Title: Rattus norvegicus Mt-nd5 NADH-ubiquinone oxidoreductase chain 5

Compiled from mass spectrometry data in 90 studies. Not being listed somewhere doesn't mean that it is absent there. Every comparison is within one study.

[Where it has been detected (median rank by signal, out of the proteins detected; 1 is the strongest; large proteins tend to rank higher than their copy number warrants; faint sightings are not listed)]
* left ventricle; rank 430 of 5400 (1 study)
* glomerulus; rank 470 of 6200 (1 study)
* kidney tubules; rank 520 of 5900 (1 study)
* heart ventricle; rank 320 of 2100 (1 study)
* heart; rank 330 of 2000 (12 studies, middle half 280 to 580)
* heart left ventricle; rank 460 of 3300 (5 studies, 230 to 1400)
* spinal cord; rank 700 of 5500 (4 studies, 290 to 2200)
* right ventricle; rank 540 of 3200 (2 studies, 210 to 880)
* primary hepatocytes; rank 450 of 2200 (1 study)
* cerebral cortex; rank 640 of 3900 (1 study)
* muscle; rank 420 of 1400 (1 study)
* medial amygdala; rank 860 of 4500 (1 study)
* skeletal muscle; rank 580 of 1700 (1 study)
* right atrium; rank 1100 of 5700 (1 study)
* tibialis anterior muscle; rank 390 of 640 (1 study)
* cerebellar white matter; rank 1100 of 4900 (1 study)
* cultured neuronal cells; rank 1200 of 6300 (1 study)
* kidney; rank 990 of 4000 (6 studies, 800 to 2600)
* left atrium; rank 1200 of 5600 (1 study)
* hippocampus; rank 1100 of 4400 (9 studies, middle half 800 to 1400)
* cerebellum molecular layer; rank 1200 of 5100 (1 study)
* atrial cardiomyocytes; rank 1100 of 4400 (1 study)
* brain; rank 960 of 3000 (8 studies, middle half 890 to 1100)
* neocortex; rank 1000 of 3300 (1 study)
* spinal dorsal horn; rank 730 of 1700 (1 study)
* INS-1E cells; rank 1400 of 6300 (2 studies, 1300 to 1500)
* biotube graft; rank 800 of 1600 (1 study)
* frontal cortex; rank 1600 of 5800 (2 studies)
* prostate; rank 1400 of 3900 (1 study)
* nucleus accumbens; rank 1700 of 5900 (2 studies, 420 to 3000)
* lateral septum; rank 1500 of 3800 (1 study)
* cardiomyocyte-neuron co-culture; rank 1200 of 2500 (1 study)
* medial prefrontal cortex; rank 1600 of 4500 (1 study)
* trigeminal ganglion; rank 1700 of 4800 (1 study)
* liver; rank 1400 of 3300 (11 studies, middle half 970 to 1800)
* cochlea; rank 1100 of 2000 (1 study)
* NR8383 cells; rank 1900 of 6000 (1 study)
* bone marrow mesenchymal stromal cells; rank 2200 of 7300 (1 study)
* blood; rank 950 of 1400 (1 study)
* cardiomyocytes; rank 1700 of 4200 (2 studies, 1300 to 2100)
* colon; rank 1200 of 1800 (1 study)
* RCS cells; rank 1700 of 3400 (1 study)
* cortical neurons; rank 1700 of 3300 (2 studies, 860 to 2600)
* submandibular gland; rank 2200 of 4700 (1 study)
* thymus; rank 2000 of 3800 (1 study)
* neurointermediate lobe of pituitary; rank 2800 of 7000 (1 study)
* cardiac fibroblasts; rank 1800 of 2800 (1 study)
* INS-1 832/13 cells; rank 2200 of 3200 (1 study)
* PC12 cells; rank 2500 of 3600 (1 study)
* INS-1 cells; rank 3000 of 5000 (1 study)
* primitive heart tube; rank 4400 of 7100 (1 study)

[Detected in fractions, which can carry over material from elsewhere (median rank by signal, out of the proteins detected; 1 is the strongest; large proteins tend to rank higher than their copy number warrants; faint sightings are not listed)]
* INS-1E cells, nucleus; rank 340 of 9300 (1 study)
* heart, mitochondria; rank 200 of 790 (1 study)
* kidney, mitochondria; rank 220 of 810 (1 study)
* right ventricle, mitochondria; rank 450 of 2500 (1 study)
* frontal cortex, synaptosomes; rank 960 of 6700 (1 study)
* INS-1E cells, membranes; rank 1300 of 9300 (1 study)
* hippocampus, synaptosomes; rank 640 of 2100 (1 study)
* L6 myoblasts, membranes; rank 1400 of 6200 (1 study)
* liver, microsomes; rank 1300 of 5400 (1 study)

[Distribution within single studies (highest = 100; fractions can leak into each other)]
* left ventricle 100, right ventricle 32, left atrium 17, right atrium 17
* heart 100, skeletal muscle 53, brain 33, kidney 26, down to spleen 2
* fractions of INS-1E cells: nucleus 100, membranes 12, whole 11, cytoplasm 1

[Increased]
* spinal cord of adult Sprague-Dawley rats; cryoapplication spinal cord injury site vs intact (15 h): 1.6x (n=2)

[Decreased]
* angiotumoroids of primary rat breast tumor cells co-cultured with adipose-derived microvascular fragments in low-attachment culture vs spheroids of primary rat breast tumor cells grown in low-attachment culture; angiotumoroid (tumor cells plus microvascular fragments) vs tumor cell spheroid: quantified only in Tumor spheroid (n=4)
* heart tissue of rats; myocardial infarction vs sham operation, 15 days after operation: 1.6x (n=3)

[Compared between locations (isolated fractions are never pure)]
* Rattus norvegicus; brain vs liver: 1.7x lower (n=3)
* Rattus norvegicus; cardiac fibroblasts vs cardiomyocytes: 2.3x lower (n=3)
* Rattus norvegicus INS-1E cells; cytoplasm vs total lysate: 13x lower (n=3)
* Rattus norvegicus INS-1E cells; nucleus vs total lysate: 8.7x higher (n=3)
* Rattus norvegicus; kidney vs lung: 12x higher (n=8, technical repeats)
* Rattus norvegicus; kidney vs liver: 1.7x lower (n=3)
* heart tissue of rats; left atrium vs left ventricle: 5.5x lower (n=3)
* Rattus norvegicus; liver vs brain: 4.5x lower (n=8, technical repeats)
* Rattus norvegicus; skeletal muscle vs liver, both fresh frozen: 6x higher (n=4)
* Rattus norvegicus; testis vs liver, both fresh frozen: 1.6x lower (n=4)